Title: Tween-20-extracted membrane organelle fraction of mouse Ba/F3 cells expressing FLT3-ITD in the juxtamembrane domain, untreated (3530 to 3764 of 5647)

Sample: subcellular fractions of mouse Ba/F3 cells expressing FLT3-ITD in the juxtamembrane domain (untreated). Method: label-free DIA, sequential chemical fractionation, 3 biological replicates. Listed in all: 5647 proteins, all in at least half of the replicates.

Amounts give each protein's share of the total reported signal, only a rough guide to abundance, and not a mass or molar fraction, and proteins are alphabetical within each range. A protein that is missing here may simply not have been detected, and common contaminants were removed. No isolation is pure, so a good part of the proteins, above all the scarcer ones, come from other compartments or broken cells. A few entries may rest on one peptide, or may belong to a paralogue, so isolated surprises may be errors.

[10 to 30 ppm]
  3110082I17Rik
  Abcd1  usual location: peroxisome and mitochondrion
  Abcf3
  Abhd18  usual location: secreted
  Abraxas1  usual location: nucleus
  Acad10
  Acbd6  usual location: cytoplasm and nucleus
  Aftph  usual location: cytoplasm and perinuclear region
  Aifm2  usual location: lipid droplet and cell membrane
  Akt1  usual location: cytoplasm and nucleus
  Anapc5  usual location: nucleus and cytoplasm
  Anapc7  usual location: cytoplasm and cytoskeleton
  Ap1s3  usual location: Golgi and cytoplasmic vesicle membrane
  Aqp9  usual location: cell membrane and basolateral cell membrane
  Arid3a  usual location: nucleus and cytoplasm
  Armt1
  Arpp19  usual location: cytoplasm
  Arsa  usual location: endoplasmic reticulum and lysosome
  Asf1a  usual location: nucleus and chromosome
  Atg4b  usual location: cytoplasm and cytosol
  Atp11a  usual location: cell membrane and early endosome
  Atp2b2  usual location: cell membrane and apical cell membrane
  Bfar  usual location: endoplasmic reticulum
  Bicd2  usual location: Golgi and cytoplasm
  Carhsp1  usual location: cytoplasm and p-body
  Cars2  usual location: mitochondrion
  Cc2d1a  usual location: cytoplasm and nucleus
  Ccna2  usual location: nucleus and cytoplasm
  Ccny  usual location: cell membrane
  Cd37  usual location: cell membrane
  Cd82  usual location: cell membrane and cytoplasmic vesicle
  Cda
  Cdc23
  Cdk5rap1  usual location: mitochondrion
  Cdk7  usual location: nucleus and cytoplasm
  Clip1  usual location: cytoplasm and cytoskeleton
  Commd4  usual location: cytoplasm and nucleus
  Commd5  usual location: nucleus and cytoplasm
  Cops7b  usual location: cytoplasm and nucleus
  Cstf2t  usual location: nucleus
  Ctr9  usual location: nucleus
  Cul4b  usual location: cytoplasm and nucleus
  Dap
  Dennd4c  usual location: cytoplasmic vesicle membrane and cell membrane
  Dhps
  Dnajc21  usual location: cytoplasm and nucleus
  Dnlz  usual location: mitochondrion
  Ehmt1  usual location: nucleus and chromosome
  Ei24  usual location: nucleus and cytoplasm
  Elof1  usual location: nucleus and chromosome
  Elp4  usual location: cytoplasm and nucleus
  Emb  usual location: cell membrane and synapse
  Emg1  usual location: nucleus and nucleolus
  Enkd1  usual location: cytoplasm and cytoskeleton
  Etfrf1  usual location: mitochondrion
  Exoc7  usual location: cytoplasm and cytosol
  Ext2  usual location: Golgi and endoplasmic reticulum
  Extl2  usual location: endoplasmic reticulum
  Fam210a  usual location: membrane and mitochondrion
  Fam76b  usual location: nucleus
  Far2  usual location: peroxisome
  Fbxl20  usual location: cytoplasm
  Fbxo30
  Fdft1  usual location: endoplasmic reticulum
  Fli1  usual location: nucleus
  Foxred1  usual location: mitochondrion
  Frmd8  usual location: cytoplasm and cytosol
  Furin  usual location: Golgi and cell membrane
  Fut7  usual location: Golgi
  Gale
  Gemin6  usual location: nucleus and nucleoplasm
  Gid8  usual location: cytoplasm and nucleus
  Gins1  usual location: nucleus and chromosome
  Git2
  Glipr1  usual location: membrane
  Gmppa  usual location: cytoplasm
  Gna11  usual location: cell membrane and cytoplasm
  Gnl2  usual location: nucleus and nucleolus
  Golt1b  usual location: Golgi
  Gpr108  usual location: Golgi
  Gse1
  Gsk3b  usual location: cytoplasm and nucleus
  Heatr1
  Hook3  usual location: cytoplasm and cytoskeleton
  Idua  usual location: lysosome
  Imp3  usual location: nucleus and nucleolus
  Ints7  usual location: nucleus and chromosome
  Irgm1  usual location: Golgi and cell membrane
  Ist1  usual location: cytoplasmic vesicle and cytoplasm
  Itch  usual location: cell membrane and cytoplasm
  Itgb4  usual location: cell membrane and cell junction
  Jade3
  Junb  usual location: nucleus
  Kcnab2  usual location: cytoplasm and membrane
  Kpna6  usual location: cytoplasm
  Lcmt1
  Lig3  usual location: nucleus
  Llgl1  usual location: early endosome membrane and Golgi
  Lrch4  usual location: cell membrane
  Lrrc20
  Map3k20  usual location: cytoplasm and nucleus
  Map3k7  usual location: cytoplasm and cell membrane
  Max  usual location: nucleus and cell projection
  Mbnl1  usual location: nucleus and cytoplasm
  Mcrip1  usual location: nucleus and cytoplasm
  Me1  usual location: cytoplasm
  Mettl15  usual location: mitochondrion
  Mettl16  usual location: nucleus and cytoplasm
  Mettl8  usual location: mitochondrion and cytoplasm
  Mms19  usual location: nucleus and cytoplasm
  Mob2  usual location: nucleus and cytoplasm
  Mocos
  Mocs1
  Morc2a  usual location: nucleus and cytoplasm
  Mov10  usual location: cytoplasm and p-body
  Mrm1  usual location: mitochondrion
  Mta3  usual location: nucleus and cytoplasm
  Myo18a  usual location: Golgi and cytoplasm
  Nat2  usual location: cytoplasm
  Ncf1  usual location: cytoplasm and cytosol
  Ncor1  usual location: nucleus
  Ngp  usual location: secreted and cytoplasmic granule
  Nhlrc3
  Nisch  usual location: cell membrane and cytoplasm
  Nlrp5  usual location: cytoplasm and cytoplasmic vesicle
  Nop53  usual location: nucleus and nucleolus
  Ogfod3  usual location: membrane
  Osbpl3  usual location: endoplasmic reticulum and cytoplasm
  Parg  usual location: nucleus
  Pclaf  usual location: nucleus and cytoplasm
  Pdlim7  usual location: cytoplasm and cytoskeleton
  Pdpk1  usual location: cytoplasm and nucleus
  Pdzk1ip1  usual location: apical cell membrane
  Pet2
  Pex16  usual location: peroxisome
  Pgghg
  Pgm2l1  usual location: cytoplasm and cytosol
  Phf6  usual location: nucleus and nucleolus
  Pign  usual location: endoplasmic reticulum
  Pigu  usual location: endoplasmic reticulum
  Pithd1  usual location: cytoplasm
  Plaur  usual location: cell membrane and secreted
  Polr1e  usual location: nucleus and nucleolus
  Polr2j  usual location: nucleus
  Polrmt  usual location: mitochondrion
  Ppil3
  Ppp2cb  usual location: cytoplasm and nucleus
  Ppp4r3a  usual location: cytoplasm and cytoskeleton
  Prepl  usual location: cytoplasm and cytosol
  Prkca  usual location: cytoplasm and cell membrane
  Prmt3  usual location: cytoplasm and cytosol
  Pstpip1  usual location: cytoplasm and perinuclear region
  Ptprcap  usual location: membrane
  Pym1  usual location: cytoplasm and nucleus
  Rab17  usual location: recycling endosome membrane and melanosome
  Rab19  usual location: cell membrane
  Rab9a  usual location: cell membrane and endoplasmic reticulum
  Rbbp6  usual location: nucleus and nucleolus
  Rbm7  usual location: nucleus and nucleoplasm
  Reps1  usual location: membrane and clathrin-coated pit
  Rfc1  usual location: nucleus
  Rft1  usual location: endoplasmic reticulum
  Rgs18  usual location: cytoplasm
  Riox1  usual location: nucleus and nucleolus
  Riox2  usual location: nucleus and nucleolus
  Rpf2  usual location: nucleus and nucleolus
  Rpp30  usual location: nucleus and nucleolus
  Rpusd4  usual location: mitochondrion and nucleus
  Runx1  usual location: nucleus
  Rwdd1
  Saraf  usual location: endoplasmic reticulum
  Scaf8  usual location: nucleus
  Sdhaf4  usual location: mitochondrion
  Selenok  usual location: endoplasmic reticulum and cell membrane
  Sell  usual location: cell membrane
  Senp3  usual location: nucleus and nucleolus
  Sft2d3  usual location: membrane
  Sike1  usual location: cytoplasm
  Sin3a  usual location: nucleus and nucleolus
  Slc25a23  usual location: mitochondrion
  Slc25a40  usual location: mitochondrion
  Slc31a1  usual location: cell membrane and early endosome membrane
  Slc33a1  usual location: endoplasmic reticulum
  Slc8a2  usual location: cell membrane and basolateral cell membrane
  Slc9a8  usual location: Golgi and endosome
  Smad2  usual location: cytoplasm and nucleus
  Smad4  usual location: cytoplasm and nucleus
  Smarcc2  usual location: nucleus
  Smim26
  Smim4
  Sort1  usual location: Golgi and endosome membrane
  Sptbn2
  Srsf10  usual location: nucleus
  Stat6  usual location: cytoplasm and nucleus
  Stxbp4  usual location: cytoplasm
  Surf6  usual location: nucleus and nucleoplasm
  Susd1
  Suz12  usual location: nucleus and chromosome
  Synrg  usual location: cytoplasm and cytosol
  Tbc1d2b  usual location: early endosome
  Tbk1  usual location: cytoplasm
  Thoc2  usual location: nucleus and cytoplasm
  Tmc5  usual location: membrane
  Tmed1  usual location: cell membrane and endoplasmic reticulum
  Tmem9b  usual location: lysosome and early endosome membrane
  Tnfrsf26  usual location: membrane
  Tom1l1  usual location: Golgi and endosome membrane
  Top2b  usual location: nucleus and nucleolus
  Tram1  usual location: endoplasmic reticulum
  Trappc11  usual location: Golgi
  Trappc2l  usual location: cytoplasm and perinuclear region
  Trappc5  usual location: Golgi and endoplasmic reticulum
  Tspan31  usual location: membrane
  Txndc9  usual location: cytoplasm and nucleus
  Uba5  usual location: cytoplasm and nucleus
  Ube2t  usual location: nucleus
  Uqcc3  usual location: mitochondrion
  Use1  usual location: endoplasmic reticulum
  Uxt  usual location: cytoplasm and nucleus
  Vezf1
  Vkorc1  usual location: endoplasmic reticulum
  Vps11  usual location: late endosome membrane and lysosome
  Vps39  usual location: cytoplasm and lysosome
  Vrk1  usual location: nucleus and cytoplasm
  Washc1  usual location: early endosome membrane and recycling endosome membrane
  Washc4  usual location: early endosome
  Wdr18  usual location: nucleus and nucleolus
  Wdr41  usual location: cytoplasm
  Wdr48  usual location: nucleus and cytoplasm
  Wdr91  usual location: early endosome membrane and late endosome membrane
  Xxylt1  usual location: endoplasmic reticulum
  Zbtb4  usual location: nucleus and chromosome
  Zc3h13  usual location: nucleus and nucleoplasm
  Zfp91  usual location: nucleus
  Zmynd11  usual location: nucleus and chromosome